**V-type proton ATPase subunit C 1 (Atp6v1c1) in Mus musculus [Q9Z1G3] (entries 1 to 224 of 448)**

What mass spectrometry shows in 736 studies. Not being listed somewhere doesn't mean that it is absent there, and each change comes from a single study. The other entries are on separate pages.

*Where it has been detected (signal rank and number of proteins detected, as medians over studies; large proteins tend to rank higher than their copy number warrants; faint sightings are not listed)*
prefrontal cortex — #140 of 5600 (4 studies, 75 to 160)
cultured hippocampal neurons — #150 of 4400 (1 study)
N9 microglia — #180 of 6300 (1 study)
thalamus — #210 of 5200 (2 studies, 180 to 240)
ventral tegmental area — #180 of 3200 (1 study)
mixed forebrain culture — #180 of 3300 (1 study)
B16 cells — #260 of 5600 (1 study)
cerebral cortex — #250 of 4500 (15 studies, middle half 190 to 400)
frontal cortex — #240 of 4200 (3 studies, 130 to 370)
midbrain — #270 of 5100 (1 study)
brain — #260 of 4400 (47 studies, middle half 220 to 380)
corpus callosum — #280 of 5100 (2 studies, 200 to 370)
striatum — #270 of 4700 (11 studies, middle half 220 to 350)
macrophages — #300 of 5500 (2 studies, 290 to 300)
hippocampus — #260 of 4100 (48 studies, middle half 170 to 330)
BV-2 cells — #330 of 6000 (5 studies, 320 to 860)
B16-F10 cells — #380 of 7400 (1 study)
NSC-34 cells — #360 of 6300 (1 study)
preosteoclasts — #350 of 5600 (1 study)
olfactory bulb — #280 of 3600 (3 studies, 240 to 280)
hippocampal neurons — #400 of 7300 (2 studies, 370 to 440)
Hoxb8-derived macrophages — #350 of 5100 (2 studies, 250 to 440)
osteoclasts — #300 of 3400 (1 study)
peripheral nerve — #280 of 2900 (1 study)
medial prefrontal cortex — #250 of 2400 (1 study)
kidney tubules — #400 of 6100 (2 studies, 390 to 420)
bone marrow-derived macrophages — #310 of 3600 (13 studies, middle half 270 to 470)
cultured microglia — #450 of 7000 (1 study)
dentate gyrus — #330 of 3800 (2 studies, 150 to 520)
alveolar macrophages — #340 of 4000 (1 study)
circle of Willis — #350 of 4000 (1 study)
MIN6 cells — #420 of 5600 (2 studies, 270 to 580)
liver sinusoidal endothelial cells — #460 of 6500 (1 study)
bone marrow-derived dendritic cells (Mus musculus with Murine coronavirus) — #290 of 2600 (1 study)
primary neurons — #410 of 5000 (2 studies, 200 to 620)
motor cortex — #270 of 2100 (1 study)
hippocampal CA pyramidal cell layer — #370 of 3800 (1 study)
cortex — #360 of 3400 (4 studies, 240 to 540)
neural retina — #490 of 6200 (2 studies, 410 to 560)
mini-oocytes — #480 of 6000 (1 study)
nucleus accumbens — #260 of 1700 (4 studies, 240 to 630)
ventral mesencephalon — #260 of 1500 (1 study)
caudate putamen — #260 of 1500 (1 study)
hippocampal slice culture — #290 of 1800 (1 study)
RAW264.7 cells (Mus musculus with Streptococcus suis) — #370 of 2800 (1 study)
medial forebrain bundle — #270 of 1500 (1 study)
hypothalamus — #440 of 3900 (9 studies, middle half 280 to 450)
forebrain — #490 of 4700 (2 studies, 360 to 620)
immortalized macrophages — #430 of 3400 (2 studies, 240 to 620)
cortico-hippocampal neurons — #470 of 3800 (1 study)
spinal cord — #450 of 3300 (6 studies, 340 to 780)
IMG microglial cells — #700 of 7700 (2 studies, 550 to 850)
full-grown oocytes — #460 of 3200 (2 studies, 280 to 640)
dentate gyrus granule cell layer — #500 of 3700 (1 study)
cerebellum — #490 of 3500 (12 studies, middle half 350 to 600)
retina — #460 of 3100 (15 studies, middle half 410 to 700)
MII oocytes — #610 of 5200 (3 studies, 460 to 1200)
brainstem — #600 of 5000 (2 studies, 520 to 690)
spinal cord macrophages — #800 of 8400 (1 study)
kidney — #650 of 5100 (27 studies, middle half 540 to 820)
lung fibroblasts — #780 of 7100 (1 study)
lens fiber cells — #450 of 2300 (1 study)
nucleus pulposus — #610 of 4300 (1 study)
forebrain excitatory neurons — #640 of 4700 (1 study)
ML-1 cells — #810 of 7000 (1 study)
C2C12 cells — #760 of 6100 (2 studies, 730 to 790)
pancreatic islets — #740 of 5700 (6 studies, 370 to 1500)
RAW264.7 cells — #680 of 4900 (5 studies, 610 to 1300)
splenic red pulp macrophages — #810 of 6400 (1 study)
lung neutrophils — #650 of 4000 (2 studies, 550 to 760)
LLC cells — #770 of 5500 (1 study)
bone marrow-derived dendritic cells — #560 of 2900 (2 studies, 300 to 820)
MH22a cells — #860 of 6300 (1 study)
Purkinje cells — #550 of 2600 (1 study)
gonadal white adipocytes — #970 of 7600 (1 study)
iKras PDAC cells — #820 of 5100 (1 study)
metaphase II oocytes — #470 of 1600 (1 study)
bone marrow-derived macrophages (Mus musculus with Mycobacterium avium) — #550 of 2100 (1 study)
cone photoreceptors — #400 of 1100 (1 study)
liver-recruited macrophages — #810 of 4600 (1 study)
pancreatic cancer organoids — #860 of 5100 (1 study)
visceral adipose tissue — #1200 of 8700 (1 study)
1-cell embryo — #560 of 2000 (2 studies, 500 to 620)
aortic arch — #520 of 1700 (1 study)
dorsal root ganglion — #1100 of 7900 (3 studies, 360 to 1400)
cortical astrocytes — #790 of 3900 (2 studies, 780 to 810)
Th17 cells — #1000 of 6000 (1 study)
Hoxb8-derived neutrophils — #810 of 3900 (1 study)
cortical neurons — #920 of 4900 (9 studies, middle half 570 to 1300)
cortical cultures — #860 of 4200 (1 study)
BMA3.1A7 cells — #990 of 5500 (1 study)
2-cell embryo — #580 of 1800 (2 studies, 550 to 610)
embryo head — #1200 of 7400 (1 study)
Pfa1 embryonic fibroblasts — #590 of 1900 (1 study)
bone marrow neutrophils — #860 of 4000 (3 studies, 610 to 1900)
late 1-cell embryo — #990 of 5200 (2 studies, 610 to 1400)
kidney cortex — #570 of 1700 (2 studies, 560 to 570)
spinal cord stem cell cultures — #960 of 4900 (1 study)
rod photoreceptors — #450 of 1100 (1 study)
J774A.1 cells — #1100 of 5900 (1 study)
lung tumor — #1000 of 5500 (1 study)
late 2-cell embryo — #1000 of 5200 (2 studies, 620 to 1400)
microglia — #1000 of 5200 (9 studies, middle half 840 to 1100)
suprachiasmatic nucleus — #550 of 1500 (1 study)
peritoneal mast cells — #980 of 4700 (1 study)
colon epithelium (Mus musculus with Citrobacter rodentium) — #1100 of 6300 (1 study)
spermatocytes — #1200 of 7000 (1 study)
subcutaneous adipose tissue — #1400 of 8700 (1 study)
spinal cord neural stem cells — #1100 of 5400 (1 study)
AML cells — #1100 of 5600 (1 study)
kidney (Mus musculus with Mouse kidney parvovirus) — #680 of 2100 (1 study)
cortical cultures (Mus musculus with Human alphaherpesvirus 1) — #960 of 4100 (1 study)
oocytes — #670 of 2000 (8 studies, middle half 540 to 820)
sciatic nerve — #1100 of 5500 (6 studies, 430 to 1400)
8-cell embryo — #660 of 1900 (4 studies, 610 to 780)
NIH-3T3 cells — #1200 of 5800 (4 studies, 1000 to 1900)
reprogrammed hepatocytes — #970 of 3800 (1 study)
4-cell embryo — #650 of 1700 (4 studies, 600 to 680)
skin fibroblasts — #1200 of 5400 (1 study)
embryo — #1200 of 5400 (2 studies, 910 to 1400)
blastocyst — #1000 of 4300 (4 studies, 990 to 1600)
spermatogonia — #1200 of 5900 (2 studies, 930 to 1500)
lymph node T cells — #1400 of 7000 (1 study)
germinal vesicle oocytes — #1000 of 3800 (2 studies, 480 to 1500)
peritoneal macrophages — #1400 of 6800 (1 study)
E0771 cells — #1300 of 6000 (1 study)
femur — #1400 of 6200 (1 study)
Hepa 1-6 cells — #1400 of 6100 (2 studies, 1200 to 1500)
Pfa1 cells — #1100 of 4100 (1 study)
forearm bone — #1400 of 6400 (1 study)
morula — #720 of 1600 (3 studies, 690 to 780)
round spermatids — #1400 of 6100 (2 studies, 1100 to 1700)
lens — #1000 of 3100 (2 studies, 840 to 1200)
lymph node fibroblastic reticular cells — #940 of 2800 (1 study)
immortalized bone marrow-derived macrophages — #1200 of 4400 (5 studies, 540 to 1600)
gastric epithelial cells — #1200 of 4400 (1 study)
abscess interface (Mus musculus with Staphylococcus aureus) — #860 of 2200 (1 study)
mast cells — #1500 of 6600 (1 study)
blood basophils — #1100 of 3700 (1 study)
pelvis — #1400 of 6100 (1 study)
gonadal white adipose tissue — #600 of 1000 (1 study)
pulmonary artery smooth muscle cells — #880 of 2200 (1 study)
3T3-L1 adipocytes — #1000 of 3000 (1 study)
oocytes and preimplantation embryos — #960 of 2600 (1 study)
reticulocytes — #840 of 2000 (1 study)
B cells — #1600 of 6800 (2 studies, 1000 to 2100)
Neuro-2a cells — #1400 of 5200 (4 studies, 1100 to 1600)
podocytes — #1400 of 5500 (2 studies, 1200 to 1600)
kidney medullary cells — #1300 of 4200 (1 study)
LM3 cells — #1500 of 5800 (1 study)
tenocytes — #1500 of 6200 (1 study)
peritoneal exudate cells — #1300 of 4700 (1 study)
diaphragm — #1500 of 6100 (1 study)
neuroblastoma tumor — #1800 of 8200 (2 studies)
bEnd.3 cells — #1400 of 5300 (2 studies, 1100 to 1800)
brain endothelial cells — #1300 of 4300 (5 studies, 700 to 2300)
activated B cells — #1800 of 7800 (2 studies, 1500 to 2000)
pluripotent stem cells — #1700 of 7000 (1 study)
alveolar type 2 cells — #1200 of 3700 (1 study)
glomeruli — #2000 of 9700 (1 study)
hepatocytes — #1700 of 6600 (3 studies, 1000 to 2500)
MutuDC cells — #1700 of 6400 (1 study)
tibialis anterior muscle — #1200 of 3000 (1 study)
CLU177 cells — #1400 of 4100 (1 study)
bone marrow — #1400 of 4400 (4 studies, 1200 to 1800)
spleen — #1700 of 6600 (11 studies, middle half 1400 to 2000)
epididymal white adipose tissue — #1600 of 5500 (4 studies, 630 to 2100)
hematopoietic progenitor cells — #1700 of 6600 (1 study)
pancreas — #1800 of 7000 (3 studies, 1600 to 2100)
blood progenitor cells — #2000 of 8300 (1 study)
embryonic stem cells — #1500 of 5000 (24 studies, middle half 1300 to 2400)
cortical neurons (Mus musculus with West Nile virus) — #1500 of 4800 (1 study)
fibroblasts — #1800 of 6400 (2 studies, 1200 to 2400)
kidney abscess (Mus musculus with Staphylococcus aureus) — #1000 of 2100 (1 study)
neocortex — #1600 of 5100 (1 study)
AML12 cells — #1400 of 4100 (3 studies, 1200 to 1700)
testis — #1700 of 5500 (8 studies, middle half 1300 to 2100)
cardiac endothelial cells — #1100 of 2100 (1 study)
kidney glomerulus — #2100 of 8800 (1 study)
thymus — #2000 of 7800 (3 studies, 1900 to 2900)
heart left ventricle — #1600 of 4600 (4 studies, 1400 to 2500)
glomerulus — #1500 of 4200 (5 studies, 590 to 3000)
NCU10K cells — #1400 of 3600 (1 study)
lung adenocarcinoma cells — #1700 of 5500 (1 study)
leukemia stem cells — #1800 of 6100 (2 studies, 1400 to 2200)
bone marrow inflammatory monocytes — #1900 of 6700 (1 study)
muscle-tendon junction — #1400 of 3400 (1 study)
GT1-7 cells — #1400 of 3700 (1 study)
MPC3 cells — #1200 of 2500 (1 study)
gastruloids — #1700 of 5000 (1 study)
calvaria — #1600 of 4600 (1 study)
embryonic fibroblasts — #1700 of 5000 (25 studies, middle half 1300 to 2200)
skin — #1800 of 5500 (2 studies, 1500 to 2100)
bone marrow monocytes — #1500 of 4100 (1 study)
inhibitory forebrain neurons — #1500 of 3800 (1 study)
pericytes — #1700 of 5000 (1 study)
cortical projection neurons — #900 of 1400 (1 study)
Ba/F3 cells — #1700 of 4900 (3 studies, 1400 to 2200)
soleus muscle — #1700 of 4800 (5 studies, 1500 to 2000)
cancer-associated fibroblasts — #1800 of 5500 (1 study)
cytotoxic T cells — #2000 of 6600 (5 studies, 1700 to 2500)
adipose tissue — #2000 of 6500 (1 study)
embryonic cerebral cortex — #1900 of 6200 (2 studies, 1900 to 2000)
astrocytes — #2000 of 6800 (2 studies, 1400 to 2700)
urine — #1100 of 2000 (1 study)
colon epithelial cells — #1700 of 4700 (5 studies, 1100 to 2200)
intestine — #2200 of 7600 (3 studies, 1700 to 3000)
neural stem cells — #1500 of 3600 (4 studies, 960 to 2200)
sublingual gland — #1600 of 3900 (1 study)
renal proximal tubule cells — #1100 of 2000 (1 study)
CD4+ T cells — #2100 of 7100 (7 studies, 1600 to 3200)
submandibular gland — #1600 of 3900 (1 study)
mammary tumor cells — #1300 of 2700 (1 study)
synovial fluid — #1100 of 2000 (1 study)
lung — #2100 of 6300 (15 studies, middle half 1100 to 2300)
brown adipose tissue — #1800 of 4700 (7 studies, 530 to 2700)
T-cell blasts — #1700 of 4100 (1 study)
pancreatic cancer cells — #2200 of 7100 (1 study)
calvarial osteoblasts — #1800 of 4800 (1 study)
CGR8 cells — #2000 of 6000 (1 study)
spleen B cells — #2000 of 5900 (2 studies)
saliva — #1400 of 2700 (1 study)
cardiomyocytes — #2000 of 5800 (2 studies, 1800 to 2200)
hepatoma cells — #2400 of 8600 (1 study)